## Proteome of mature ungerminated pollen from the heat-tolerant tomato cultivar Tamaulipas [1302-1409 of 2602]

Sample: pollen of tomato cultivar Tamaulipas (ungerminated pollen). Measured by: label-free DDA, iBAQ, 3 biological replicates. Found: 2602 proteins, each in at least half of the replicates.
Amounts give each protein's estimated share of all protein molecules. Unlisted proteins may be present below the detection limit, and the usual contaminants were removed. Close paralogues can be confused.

| Gene or accession | Protein name | Organism | Amount (ppm) |
| --- | --- | --- | --- |
| Solyc06g065480.4.1Protein-tyrosine-phosp | Solyc06g065480.4.1 Protein-tyrosine-phosphatase PT.1 |  | 43 |
| CTI12_AA157070 | Solyc05g056060.5.1 Ubiquitin-like superfamily protein (AHRD V3.11 *** tr | Artemisia annua | 43 |
| Solyc02g091970.4.1SlBCAT3 | Solyc02g091970.4.1 SlBCAT3 |  | 43 |
| Solyc04g045390.1.1transmembraneprotein(A | Solyc04g045390.1.1 transmembrane protein (AHRD V3.3 *-* AT1G67540.2) |  | 43 |
| T459_20446 | Solyc07g056050.1.1 Transmembrane 9 superfamily member (AHRD V3.3 *** A0A2G2Z4P1_CAPAN) | Capsicum annuum | 42 |
| A0A2G3CHU1 | Solyc12g043020.2.1 Dihydroxy-acid dehydratase (AHRD V3.3 *** A0A2G3CHU1_CAPCH) |  | 42 |
| A0A200QPY2 | Solyc04g005150.5.1 Uridine kinase (AHRD V3.11 *** tr | Macleaya cordata | 42 |
| A0A2I4GME8 | Solyc03g120350.3.1 N-alpha-acetyltransferase 15, NatA auxiliary subunit-like (AHRD V3.3 *** A0A2I4GME8_9ROSI) | Juglans regia | 42 |
| Solyc08g069020.1.1RNApolymeraseIIdegrada | Solyc08g069020.1.1 RNA polymerase II degradation factor 1-like (AHRD V3.3 *** XP_004245429.1) |  | 42 |
| CTI12_AA039880 | Solyc04g056560.4.1 Protein phosphatase 2C family protein (AHRD V3.3 *-* A0A2U1QE45_ARTAN) | Artemisia annua | 42 |
| B6SY57 | Solyc12g099240.2.1 Huntingtin interacting protein K (AHRD V3.3 *** B6SY57_MAIZE) | Zea mays | 42 |
| CTI12_AA524110 | Solyc09g010930.5.1 NAD(P)-binding Rossmann-fold superfamily protein (AHRD V3.11 *** tr | Artemisia annua | 42 |
| A0A0D3GTI7 | Solyc07g042315.1.1 3-oxoacyl-[acyl-carrier-protein] synthase (AHRD V3.3 *** A0A0D3GTI7_9ORYZ) | Oryza barthii | 42 |
| L195_g019192 | Solyc11g007120.2.1 NifU-like protein (AHRD V3.3 *** A0A2K3MYY9_TRIPR) | Trifolium pratense | 42 |
| CFOL_v3_08280 | Solyc12g009180.2.1 Cupin_5 domain-containing protein (AHRD V3.3 *** A0A1Q3BA35_CEPFO) | Cephalotus follicularis | 42 |
| Solyc07g015860.3.1peptidedeformylaseAF27 | Solyc07g015860.3.1 peptide deformylase AF271258 |  | 41 |
| T459_16228 | Solyc06g005940.3.1 Protein disulfide-isomerase (AHRD V3.3 *** A0A1U8GX36_CAPAN) | Capsicum annuum | 41 |
| CTI12_AA044110 | Solyc06g076780.3.1 Glycosyl hydrolase family protein (AHRD V3.3 *** A0A2U1PL05_ARTAN) | Artemisia annua | 41 |
| Solyc12g011270.2.1ethylene-responsiveelo | Solyc12g011270.2.1 ethylene-responsive elongation factor EF-Ts precursor |  | 41 |
| A0A2G3CD11 | Solyc12g010390.2.1 Transmembrane 9 superfamily member (AHRD V3.3 *** A0A2G3CD11_CAPCH) |  | 41 |
| L195_g009174 | Solyc05g012520.3.1 SNAP25-like protein (AHRD V3.3 *** A0A2K3PB77_TRIPR) | Trifolium pratense | 41 |
| T459_06807 | Solyc02g089670.4.1 Protein trichome birefringence-like 19 (AHRD V3.3 *-* A0A2G3ABU1_CAPAN) | Capsicum annuum | 41 |
| BVC80_1827g11 | Solyc08g079470.3.1 Glycine cleavage T-protein (AHRD V3.3 *** A0A200QAZ4_9MAGN) | Macleaya cordata | 40 |
| T459_33681 | Solyc01g100120.4.1 Kinesin-like protein (AHRD V3.3 *** A0A2G2XY75_CAPAN) | Capsicum annuum | 40 |
| A0A2G3DGC1 | Solyc01g009443.2.1 Mitochondrial inner membrane protease ATP23 (AHRD V3.11 *** tr |  | 40 |
| CQW23_20033 | Solyc01g098550.3.1 Tryptophan synthase alpha chain (AHRD V3.3 *** A0A2G2W7K5_CAPBA) | Capsicum baccatum | 40 |
| CQW23_05542 | Solyc10g008200.4.1 Tyrosine aminotransferase (AHRD V3.3 *** A0A2G2XHT7_CAPBA) | Capsicum baccatum | 40 |
| Solyc01g066840.3.140SribosomalproteinS.1 | Solyc01g066840.3.1 40S ribosomal protein S.1 |  | 40 |
| Solyc12g010150.3.1Cytochromecoxidase%2Cs | Solyc12g010150.3.1 Cytochrome c oxidase%2C subunit Vib family protein (AHRD V3.3 *** AT5G58005.2) |  | 40 |
| T459_11734 | Solyc06g060100.3.1 Mannose-6-phosphate isomerase (AHRD V3.3 *** A0A1U8GQ16_CAPAN) | Capsicum annuum | 40 |
| A0A2U1KV95 | Solyc08g007100.4.1 Haloacid dehalogenase-like hydrolase (HAD) superfamily protein (AHRD V3.3 *** A0A2U1KV95_ARTAN),Pfam:PF13419 | Artemisia annua | 40 |
| Solyc07g015920.3.1Glucuronoxylan4-O-meth | Solyc07g015920.3.1 Glucuronoxylan 4-O-methyltransferase.1 |  | 40 |
| T459_00060 | Solyc08g082850.3.1 ABC transporter F family member 3 (AHRD V3.3 *** A0A1U8G267_CAPAN) | Capsicum annuum | 40 |
| T459_34034 | Solyc02g090860.3.1 Phenylalanine--tRNA ligase alpha subunit (AHRD V3.3 *** A0A2G2XXC1_CAPAN) | Capsicum annuum | 39 |
| A0A1U8EGC7 | Solyc09g005640.3.1 Protein SCO1-like protein 1, mitochondrial (AHRD V3.3 *** A0A1U8EGC7_CAPAN) | Capsicum annuum | 39 |
| CQW23_17580 | Solyc07g055210.3.1 Aspartate aminotransferase (AHRD V3.3 *** A0A2G2WE83_CAPBA) | Capsicum baccatum | 39 |
| Solyc01g016470.3.160Sacidicribosomalprot | Solyc01g016470.3.1 60S acidic ribosomal protein .1 |  | 39 |
| CQW23_09306 | Solyc03g005730.4.1 3-isopropylmalate dehydratase large subunit (AHRD V3.3 *** A0A2G2WWL6_CAPBA) | Capsicum baccatum | 39 |
| LOC109012431 | Solyc03g111640.4.1 programmed cell death protein 4-like (AHRD V3.3 *** A0A2I4H0D9_9ROSI) | Juglans regia | 39 |
| CTI12_AA621300 | Solyc08g023440.3.1 Early-responsive to dehydration stress protein (ERD4) (AHRD V3.3 *** A0A2U1KBS2_ARTAN) | Artemisia annua | 39 |
| Solyc01g098910.3.1Peroxisomaladeninenucl | Solyc01g098910.3.1 Peroxisomal adenine nucleotide carrier.1 |  | 39 |
| Solyc10g078930.2.1Activatorof90kDaheatsh | Solyc10g078930.2.1 Activator of 90 kDa heat shock protein ATPase-like protein.1 |  | 39 |
| PFP-ALPHA | Solyc04g082880.4.1 Pyrophosphate--fructose 6-phosphate 1-phosphotransferase subunit alpha (AHRD V3.3 *** A0A1U8GHK4_CAPAN) | Capsicum annuum | 39 |
| B6TRS1 | Solyc04g009350.3.1 Histidinol-phosphate aminotransferase (AHRD V3.3 *** B6TRS1_MAIZE) | Zea mays | 39 |
| A0A2G3AWH4 | Solyc01g103510.4.1 60S ribosomal protein L3 (AHRD V3.3 *** A0A2G3AWH4_CAPCH) |  | 39 |
| Solyc08g068060.3.1transmembraneprotein(A | Solyc08g068060.3.1 transmembrane protein (AHRD V3.3 *** AT4G32680.1) |  | 39 |
| A0A2G3BT53 | Solyc01g094200.4.1 Malic enzyme (AHRD V3.3 *** A0A2G3BT53_CAPCH) |  | 39 |
| Solyc10g017530.3.1RNAhelicaseDEAD33 | Solyc10g017530.3.1 RNA helicase DEAD33 |  | 39 |
| T459_29488 | Solyc11g008610.3.1 CMP-sialic acid transporter 2 (AHRD V3.3 *** A0A1U8EWJ1_CAPAN) | Capsicum annuum | 39 |
| A0A1J3EB91 | Solyc05g018417.1.1 3-hydroxyisobutyryl-CoA hydrolase-like protein 3, mitochondrial (AHRD V3.3 *** A0A1J3EB91_NOCCA) | Noccaea caerulescens | 39 |
| LOC108993502 | Solyc07g056370.3.1 peroxisomal and mitochondrial division factor 2-like (AHRD V3.3 *-* A0A2I4EX70_9ROSI) | Juglans regia | 39 |
| LOC107777591 | Solyc09g005350.3.1 DnaJ-like protein (AHRD V3.3 *** Q9SP09_TOBAC) | Nicotiana tabacum | 38 |
| BVC80_9047g35 | Solyc02g092640.4.1 Protein kinase domain (AHRD V3.3 *** A0A200R2Z4_9MAGN) | Macleaya cordata | 38 |
| At4g01110 | Solyc10g011750.4.1 Late embryogenesis abundant hydroxyproline-rich glycoprotein family protein (AHRD V3.11 *** tr | Arabidopsis thaliana | 38 |
| NINV4 | Solyc06g065210.4.1 Neutral/alkaline invertase (AHRD V3.3 *** I0CL58_MANES) | Manihot esculenta | 38 |
| T459_00035 | Solyc08g083110.4.1 Methionine gamma-lyase (AHRD V3.3 *** A0A1U8G8Y5_CAPAN) | Capsicum annuum | 38 |
| A0A2G3CFK1 | Solyc04g005450.3.1 Purple acid phosphatase (AHRD V3.3 *** A0A2G3CFK1_CAPCH) |  | 38 |
| CTI12_AA291750 | Solyc01g103100.3.1 NAD(P)-binding Rossmann-fold superfamily protein (AHRD V3.3 *** A0A2U1N9F9_ARTAN) | Artemisia annua | 38 |
| L0L5I8 | Solyc10g074630.3.1 ADP-ribosylation factor-like protein (AHRD V3.3 *** L0L5I8_MEDSF) | Medicago sativa | 38 |
| Solyc04g049350.4.1chorismatesynthase.1 | Solyc04g049350.4.1 chorismate synthase.1 |  | 38 |
| A0A2G3AYA8 | Solyc01g008370.4.1 26S proteasome non-ATPase regulatory subunit 7 (AHRD V3.11 *** tr |  | 38 |
| A0A1J3J1U9 | Solyc09g005740.3.1 Protein SLOW GREEN 1, chloroplastic (AHRD V3.3 *** A0A1J3J1U9_NOCCA) | Noccaea caerulescens | 38 |
| CDPK | Solyc10g074570.2.1 Calcium dependent protein kinase (AHRD V3.3 *** Q43676_VIGRR) | Vigna radiata | 38 |
| atps6 | Solyc03g005260.3.1 ATP sulfurylase (AHRD V3.3 *** Q9ZNZ8_BRAJU) | Brassica juncea | 38 |
| VTI12a | Solyc03g115760.3.1 Vesicle transport v-SNARE protein (AHRD V3.3 *** A0A0K0XR76_TOBAC) | Nicotiana tabacum | 38 |
| C3TRS0 | Solyc12g015870.2.1 Calcineurin B-like protein (AHRD V3.3 *** C3TRS0_MAIZE) | Zea mays | 38 |
| StUGE45 | Solyc08g082440.3.1 UDP-glucose 4-epimerase (AHRD V3.3 *** Q6XZA0_SOLTU) | Solanum lycopersicum | 38 |
| T459_27191 | Solyc05g012540.5.1 Heparanase-like protein 2 (AHRD V3.11 *** tr | Capsicum annuum | 37 |
| T459_00735 | Solyc08g077840.3.1 (S)-ureidoglycine aminohydrolase (AHRD V3.3 *** A0A1U8GPQ3_CAPAN) | Capsicum annuum | 37 |
| CTI12_AA554470 | Solyc09g011450.4.1 Proteasome inhibitor-related protein (AHRD V3.3 *** A0A2U1KX98_ARTAN) | Artemisia annua | 37 |
| T459_09672 | Solyc03g082600.4.1 Cytochrome b5 (AHRD V3.3 *** A0A2G3A011_CAPAN) | Capsicum annuum | 37 |
| T459_25988 | Solyc07g014660.3.1 Dirigent protein 17 (AHRD V3.3 *** A0A1U8F8S3_CAPAN) | Capsicum annuum | 37 |
| Solyc07g052913.1.1krueppel-likefactor(AH | Solyc07g052913.1.1 krueppel-like factor (AHRD V3.3 *** AT5G16950.1) |  | 37 |
| CHLRE_08g364450v5 | Solyc01g087900.3.1 N-acetyltransferase-like protein (AHRD V3.3 *** A8J3X9_CHLRE) | Chlamydomonas reinhardtii | 37 |
| A0A2G3BIH9 | Solyc09g009780.4.1 Glucosamine 6-phosphate N-acetyltransferase (AHRD V3.3 *** A0A2G3BIH9_CAPCH) |  | 37 |
| LOC109009483 | Solyc12g095820.3.1 thioredoxin-related transmembrane protein 2 (AHRD V3.3 *** A0A2I4GNN1_9ROSI) | Juglans regia | 37 |
| M569_08931 | Solyc03g078150.3.1 Amino acid transporter family protein (AHRD V3.3 *** S8E0T7_9LAMI) | Genlisea aurea | 37 |
| A0A2G3D1D6 | Solyc03g123610.4.1 Alanine aminotransferase 2 (AHRD V3.3 *** A0A2G3D1D6_CAPCH) |  | 37 |
| Solyc03g082940.3.1Importinsubunitbeta.1 | Solyc03g082940.3.1 Importin subunit beta.1 |  | 37 |
| L195_g002444 | Solyc08g077290.1.1 DnaJ subfamily c member 2-like protein (AHRD V3.3 *** A0A2K3NSH6_TRIPR) | Trifolium pratense | 37 |
| plc2 | Solyc06g051620.3.1 Phosphoinositide phospholipase C (AHRD V3.3 *** O49951_SOLTU) | Solanum lycopersicum | 37 |
| F8WQS4 | Solyc10g006650.3.1 Quinone reductase (AHRD V3.3 *** F8WQS4_NICBE) | Nicotiana benthamiana | 37 |
| Solyc06g071650.3.1AP.1 | Solyc06g071650.3.1 AP.1 |  | 37 |
| CQW23_31827 | Solyc06g071700.1.1 Amine oxidase (AHRD V3.3 *** A0A2G2V6E4_CAPBA) | Capsicum baccatum | 36 |
| CTI12_AA121230 | Solyc04g054310.3.1 Alanine-glyoxylate aminotransferase 2 (AHRD V3.3 *** A0A2U1PRH4_ARTAN) | Artemisia annua | 36 |
| Solyc06g009400.3.1PII-likeprotein | Solyc06g009400.3.1 PII-like protein |  | 36 |
| Solyc04g010220.3.1centrosomalproteinof13 | Solyc04g010220.3.1 centrosomal protein of 135 kDa-like protein (AHRD V3.3 *** AT2G37370.3) |  | 36 |
| LOC109020313 | Solyc09g075130.3.1 Small nuclear ribonucleoprotein Sm D2 (AHRD V3.3 *** A0A2I4HQA6_9ROSI) | Juglans regia | 36 |
| PHOS32 | Solyc10g006760.3.1 Adenine nucleotide alpha hydrolases-like superfamily protein (AHRD V3.3 *** A0A1P8BH78_ARATH) | Arabidopsis thaliana | 36 |
| glmS | Solyc01g087870.5.1 Glutamine--fructose-6-phosphate aminotransferase [isomerizing] (AHRD V3.11 *** tr | Dendrobium catenatum | 36 |
| L195_g001001 | Solyc12g019300.2.1 Acetolactate synthase small subunit chloroplastic-like (AHRD V3.3 *-* A0A2K3NNG6_TRIPR) | Trifolium pratense | 36 |
| T459_08181 | Solyc03g122090.3.1 25.3 kDa vesicle transport protein (AHRD V3.3 *** A0A1U8G1E9_CAPAN) | Capsicum annuum | 36 |
| Solyc11g019950.2.1Longchainbasebiosynthe | Solyc11g019950.2.1 Long chain base biosynthesis protein.1 |  | 36 |
| Solyc09g015420.3.1hypotheticalprotein(Pr | Solyc09g015420.3.1 hypothetical protein (Protein of unknown function%2C DUF538) (AHRD V3.3 *** AT3G08890.2) |  | 36 |
| Solyc01g079680.3.1RANGTPase-activatingpr | Solyc01g079680.3.1 RAN GTPase-activating protein.1 |  | 36 |
| T459_19637 | Solyc12g009250.4.1 10 kDa chaperonin (AHRD V3.11 *** tr | Capsicum annuum | 36 |
| LC_TR2476_c0_g1_i1_g.7851 | Solyc06g068010.3.1 Biotin carboxyl carrier protein of acetyl-CoA carboxylase (AHRD V3.3 *** A0A1J3F9E7_NOCCA) | Noccaea caerulescens | 36 |
| Solyc12g008390.3.1Golgincandidate.1 | Solyc12g008390.3.1 Golgin candidate.1 |  | 36 |
| CTI12_AA044700 | Solyc12g056780.2.1 HSP20-like chaperone (AHRD V3.3 *** A0A2U1QD54_ARTAN) | Artemisia annua | 35 |
| T459_12803 | Solyc11g044310.2.1 Proline iminopeptidase (AHRD V3.3 *** A0A1U8GCK3_CAPAN) | Capsicum annuum | 35 |
| L195_g005859 | Solyc06g075340.5.1 Carbamoyl-phosphate synthase large chain-like protein (AHRD V3.11 *** tr | Trifolium pratense | 35 |
| LOC109010789 | Solyc01g058280.4.1 ER membrane protein complex subunit 6-like (AHRD V3.3 *** A0A2I4GTM2_9ROSI) | Juglans regia | 35 |
| T459_09967 | Solyc03g019900.3.1 Serine/threonine-protein phosphatase (AHRD V3.3 *** A0A1U8FXG4_CAPAN) | Capsicum annuum | 35 |
| Atu4691 | Solyc03g120670.3.1 2-hydroxyacid dehydrogenase (AHRD V3.3 *** A9CH04_AGRFC) | Agrobacterium fabrum | 35 |
| CTI12_AA226010 | Solyc01g095050.3.1 cAMP-regulated phosphoprotein 19-related protein (AHRD V3.3 *** A0A2U1NUR8_ARTAN) | Artemisia annua | 35 |
| rad23 | Solyc02g063130.4.1 RAD23 protein (AHRD V3.3 *** Q9STA6_SOLLC) | Solanum lycopersicum | 35 |
| BVC80_8545g9 | Solyc12g038920.2.1 Protein kinase domain (AHRD V3.3 *** A0A200QQM3_9MAGN) | Macleaya cordata | 35 |
| A0A2G3BVX6 | Solyc01g109890.3.1 Chaperone protein dnaJ 10 (AHRD V3.3 *** A0A2G3BVX6_CAPCH) |  | 35 |